Mus musculus Stress-70 protein, mitochondrial (Hspa9) (entries 1 to 213 of 640)

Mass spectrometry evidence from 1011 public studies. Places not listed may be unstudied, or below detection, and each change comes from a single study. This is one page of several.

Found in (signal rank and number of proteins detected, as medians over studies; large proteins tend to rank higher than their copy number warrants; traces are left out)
• NSC-34 cells: #9 of 6300 (1 study)
• colon epithelium (Mus musculus with Citrobacter rodentium): #13 of 6300 (1 study)
• N9 microglia: #17 of 6300 (1 study)
• lymph node T cells: #19 of 7000 (1 study)
• ML-1 cells: #19 of 7000 (1 study)
• hepatoma cells: #23 of 8600 (1 study)
• Hoxb8-FL cells: #14 of 2600 (1 study)
• KP-1 cells: #17 of 3600 (1 study)
• KPK cells: #19 of 3700 (1 study)
• LLC cells: #27 of 5500 (1 study)
• lymph node fibroblastic reticular cells: #20 of 2800 (1 study)
• kidney medullary cells: #25 of 4200 (1 study)
• Y1 cells: #24 of 3400 (1 study)
• colon epithelial cells: #30 of 4700 (5 studies, 27 to 81)
• muscle satellite cells: #23 of 2700 (1 study)
• CLU177 cells: #29 of 4100 (1 study)
• intestinal organoids: #31 of 4600 (3 studies, 30 to 52)
• fetal liver HSPCs: #29 of 3800 (1 study)
• MH22a cells: #39 of 6300 (1 study)
• Neuro-2a cells: #36 of 5200 (4 studies, 20 to 64)
• cancer-associated fibroblasts: #38 of 5500 (1 study)
• fibroblasts: #42 of 6400 (2 studies, 38 to 46)
• blastocyst: #34 of 4200 (5 studies, 25 to 74)
• spermatogonia: #42 of 5900 (2 studies, 30 to 53)
• mIMCD-3 cells: #39 of 5100 (2 studies)
• blood progenitor cells: #51 of 8300 (1 study)
• spinal cord stem cell cultures: #40 of 4900 (1 study)
• B16 cells: #44 of 5600 (1 study)
• primary myoblasts: #42 of 5000 (2 studies, 30 to 54)
• Renca cells: #18 of 920 (1 study)
• spinal cord neural stem cells: #44 of 5400 (1 study)
• activated splenocytes: #43 of 5000 (1 study)
• lung fibroblasts: #51 of 7100 (1 study)
• LM3 cells: #47 of 5800 (1 study)
• primary hepatocytes: #44 of 4900 (2 studies, 4 to 85)
• pulmonary artery smooth muscle cells: #30 of 2200 (1 study)
• hepatocytes: #38 of 3600 (6 studies, 11 to 140)
• MPC3 cells: #33 of 2500 (1 study)
• C2C12 cells: #46 of 4900 (3 studies, 42 to 81)
• IMG microglial cells: #58 of 7700 (2 studies)
• B16-F10 cells: #59 of 7400 (1 study)
• Th17 cells: #47 of 4600 (2 studies, 45 to 49)
• osteoclasts: #41 of 3400 (1 study)
• gastric epithelial cells: #49 of 4400 (1 study)
• diaphragm: #58 of 6100 (1 study)
• intestinal epithelial cells: #65 of 7300 (1 study)
• mixed forebrain culture: #46 of 3300 (1 study)
• gastruloids: #57 of 5000 (1 study)
• astrocytes: #67 of 6800 (2 studies, 61 to 73)
• RAW264.7 cells (Mus musculus with Streptococcus suis): #44 of 2800 (1 study)
• Th2 cells: #71 of 7200 (2 studies, 51 to 91)
• reprogrammed hepatocytes: #53 of 3800 (1 study)
• activated B cells: #77 of 7800 (2 studies, 74 to 80)
• NIH-3T3 cells: #56 of 4100 (10 studies, middle half 45 to 87)
• bone marrow-derived dendritic cells (Mus musculus with Murine coronavirus): #45 of 2600 (1 study)
• CT26 cells: #42 of 2100 (1 study)
• TtT/GF cells: #41 of 2000 (1 study)
• kidney: #63 of 4600 (29 studies, middle half 40 to 110)
• B cells: #73 of 6000 (3 studies, 52 to 230)
• MIN6 cells: #71 of 5600 (2 studies, 57 to 85)
• adipose tissue: #78 of 6500 (1 study)
• CGR8 cells: #75 of 6000 (1 study)
• E0771 cells: #75 of 6000 (1 study)
• tenocytes: #77 of 6200 (1 study)
• brown adipose tissue: #61 of 3800 (12 studies, middle half 48 to 76)
• embryonic stem cells: #70 of 4900 (26 studies, middle half 49 to 110)
• cortico-hippocampal neurons: #62 of 3800 (1 study)
• lung tumor: #72 of 5000 (2 studies, 67 to 77)
• cytotoxic T cells: #84 of 6600 (5 studies, 58 to 110)
• EpH4 cells: #44 of 1800 (1 study)
• AML12 cells: #67 of 4100 (3 studies, 53 to 94)
• NCU10K cells: #63 of 3600 (1 study)
• kidney (Mus musculus with Mouse kidney parvovirus): #48 of 2100 (1 study)
• lung adenocarcinoma cells: #80 of 5500 (1 study)
• iKras PDAC cells: #78 of 5100 (1 study)
• immortalized macrophages: #64 of 3400 (2 studies, 47 to 82)
• late 1-cell embryo: #81 of 5200 (2 studies, 76 to 86)
• skin fibroblasts: #82 of 5400 (1 study)
• late 2-cell embryo: #82 of 5200 (2 studies, 76 to 87)
• renal proximal tubule cells: #51 of 2000 (1 study)
• GT1-7 cells: #69 of 3700 (1 study)
• hippocampal neurons: #97 of 7300 (2 studies, 61 to 130)
• BMA3.1A7 cells: #85 of 5500 (1 study)
• embryonic fibroblasts: #80 of 4800 (26 studies, middle half 58 to 140)
• orthotopic ovarian tumor: #35 of 930 (1 study)
• cardiac outflow tract: #91 of 6200 (1 study)
• cultured hippocampal neurons: #77 of 4400 (1 study)
• cortical cultures (Mus musculus with Human alphaherpesvirus 1): #76 of 4100 (1 study)
• small intestine epithelium: #78 of 4200 (2 studies, 77 to 79)
• lung tumor-derived cells: #51 of 1800 (1 study)
• RAW264.7 cells: #76 of 3800 (6 studies, 57 to 150)
• hematopoietic progenitor cells: #100 of 6600 (1 study)
• submandibular gland: #78 of 3900 (1 study)
• retinal progenitor cells: #87 of 4700 (1 study)
• heart left ventricle: #64 of 2500 (8 studies, middle half 40 to 86)
• liver: #84 of 4300 (99 studies, middle half 52 to 120)
• spermatocytes: #110 of 7000 (1 study)
• cortical astrocytes: #80 of 3900 (2 studies, 80 to 81)
• heart infarct border zone: #70 of 2900 (1 study)
• anterior presomitic mesoderm: #110 of 7500 (1 study)
• posterior presomitic mesoderm: #110 of 7400 (1 study)
• embryo head: #120 of 7400 (1 study)
• Ba/F3 cells: #94 of 4900 (3 studies, 92 to 160)
• pancreatic cancer organoids: #96 of 5100 (1 study)
• pancreatic islets: #100 of 5500 (7 studies, 40 to 340)
• mini-oocytes: #100 of 6000 (1 study)
• induced regulatory T cells: #83 of 3800 (1 study)
• jejunum: #92 of 4500 (4 studies, 75 to 140)
• MutuDC cells: #110 of 6400 (1 study)
• cortical cultures: #71 of 2700 (2 studies, 54 to 88)
• somites: #120 of 7500 (1 study)
• cortical neurons: #100 of 5100 (8 studies, middle half 63 to 140)
• embryo: #110 of 5400 (2 studies, 93 to 120)
• T cells: #100 of 5100 (4 studies, 44 to 300)
• prefrontal cortex: #110 of 5600 (4 studies, 69 to 160)
• Purkinje cells: #75 of 2600 (1 study)
• right ventricle: #100 of 4800 (4 studies, 60 to 180)
• kidney cortex: #62 of 1700 (2 studies, 43 to 80)
• immortalized bone marrow-derived macrophages: #99 of 4400 (5 studies, 61 to 410)
• morula: #74 of 2400 (4 studies, 68 to 92)
• heart: #87 of 3300 (39 studies, middle half 59 to 130)
• gonadal white adipocytes: #130 of 7600 (1 study)
• C2C12 myoblasts: #63 of 1700 (1 study)
• Pfa1 embryonic fibroblasts: #67 of 1900 (1 study)
• left atrium: #110 of 5300 (2 studies, 61 to 160)
• C2C12 myotubes: #94 of 3700 (4 studies, 17 to 470)
• preosteoclasts: #120 of 5600 (1 study)
• ovary: #130 of 6900 (2 studies, 110 to 150)
• gonadal adipose tissue: #130 of 6400 (1 study)
• kidney tubules: #120 of 6100 (2 studies)
• right atrium: #120 of 5500 (2 studies, 72 to 170)
• hematopoietic stem cells: #63 of 1500 (3 studies, 43 to 120)
• forebrain: #110 of 4700 (2 studies, 86 to 140)
• podocytes: #120 of 5500 (2 studies, 61 to 180)
• preCFU-E bone marrow progenitors: #110 of 4400 (1 study)
• distal colon: #130 of 6000 (1 study)
• proximal colon: #130 of 5900 (1 study)
• LSK hematopoietic stem and progenitor cells: #65 of 1500 (1 study)
• CD8+ T cells: #140 of 6500 (15 studies, middle half 52 to 200)
• liver sinusoidal endothelial cells: #140 of 6500 (1 study)
• subcutaneous white adipose tissue: #130 of 6100 (3 studies, 120 to 180)
• MEF cells: #120 of 5100 (1 study)
• pluripotent stem cells: #140 of 7000 (1 study)
• muscle: #100 of 3500 (3 studies, 75 to 120)
• epididymal white adipose tissue: #120 of 4800 (5 studies, 25 to 260)
• bEnd.3 cells: #130 of 5300 (2 studies, 110 to 150)
• pericytes: #120 of 5000 (1 study)
• alveolar type 2 cells: #110 of 3700 (1 study)
• dorsal root ganglion macrophages: #76 of 1900 (1 study)
• neuroblastoma tumor: #160 of 8200 (2 studies, 140 to 180)
• sublingual gland: #110 of 3900 (1 study)
• left ventricle: #120 of 4600 (7 studies, 24 to 190)
• activated T cells: #85 of 2300 (1 study)
• macrophages: #130 of 5500 (2 studies, 110 to 160)
• visceral adipose tissue: #140 of 6300 (2 studies, 110 to 180)
• PMJ2-R cells: #35 of 370 (1 study)
• naive CD4+ T cells: #110 of 3500 (4 studies, 69 to 260)
• cecum: #120 of 4200 (1 study)
• sperm: #120 of 4200 (3 studies, 50 to 120)
• spleen B cells: #140 of 5900 (2 studies, 140 to 150)
• γδT17 cells: #150 of 6100 (1 study)
• muscle-tendon junction: #110 of 3400 (1 study)
• MII oocytes: #120 of 3800 (4 studies, 90 to 150)
• bone marrow inflammatory monocytes: #160 of 6700 (1 study)
• midbrain: #140 of 5100 (1 study)
• activated CD4+ T cells: #140 of 4600 (2 studies, 130 to 140)
• head: #150 of 5800 (1 study)
• thalamus: #140 of 5200 (2 studies, 97 to 190)
• kidney abscess (Mus musculus with Staphylococcus aureus): #92 of 2100 (1 study)
• large intestine: #170 of 7300 (1 study)
• cardiomyocytes: #80 of 1600 (4 studies, 33 to 120)
• subcutaneous adipose tissue: #160 of 6200 (2 studies, 140 to 180)
• germinal vesicle oocytes: #130 of 3800 (2 studies, 96 to 160)
• naive CD8+ T cells: #140 of 4700 (2 studies, 110 to 170)
• ventral tegmental area: #120 of 3200 (1 study)
• 8-cell embryo: #92 of 1900 (4 studies, 78 to 120)
• 3T3-L1 adipocytes: #120 of 3000 (1 study)
• suprachiasmatic nucleus: #82 of 1500 (1 study)
• dendritic cells: #50 of 560 (1 study)
• pancreatic epithelial cells: #160 of 5400 (1 study)
• T-cell blasts: #140 of 4100 (1 study)
• neural stem cells: #130 of 3600 (4 studies, 23 to 220)
• stomach: #190 of 7700 (3 studies, 170 to 350)
• tail tendon: #100 of 2300 (1 study)
• full-grown oocytes: #120 of 3200 (2 studies, 120 to 130)
• RIL-175 cells: #95 of 1900 (1 study)
• thymus: #190 of 7800 (3 studies, 100 to 350)
• lineage-negative bone marrow cells: #140 of 4000 (1 study)
• calvarial osteoblasts: #160 of 4800 (1 study)
• Pfa1 cells: #140 of 4100 (1 study)
• 4-cell embryo: #93 of 1700 (4 studies, 79 to 120)
• abscess interface (Mus musculus with Staphylococcus aureus): #110 of 2200 (1 study)
• inhibitory forebrain neurons: #140 of 3800 (1 study)
• dentate gyrus: #140 of 3800 (2 studies, 120 to 170)
• peritoneal mast cells: #160 of 4700 (1 study)
• CD4+ T cells: #180 of 6100 (9 studies, middle half 99 to 340)
• small cell lung cancer cells: #180 of 5700 (1 study)
• colonic mucus: #90 of 1500 (1 study)
• bone marrow-derived dendritic cells: #130 of 2900 (2 studies, 43 to 210)
• pancreatic cancer cells: #200 of 7100 (1 study)
• cortical thymic epithelial cells: #130 of 2900 (1 study)
• testis: #160 of 4800 (10 studies, middle half 120 to 230)
• BV-2 cells: #190 of 6000 (5 studies, 36 to 230)
• alveolar macrophages: #150 of 4000 (1 study)
• olfactory bulb: #150 of 3600 (3 studies, 78 to 210)
• back skin: #150 of 3600 (1 study)
• preMegE bone marrow progenitors: #160 of 4200 (1 study)
• mast cells: #200 of 6600 (1 study)
• intestine: #200 of 6000 (4 studies, 73 to 270)
• Hoxb8 progenitor cells: #170 of 4800 (1 study)
• leukemia stem cells: #200 of 6100 (2 studies, 160 to 230)
• colon (Mus musculus with Citrobacter rodentium): #170 of 4700 (1 study)
• J774A.1 cells: #140 of 3200 (2 studies)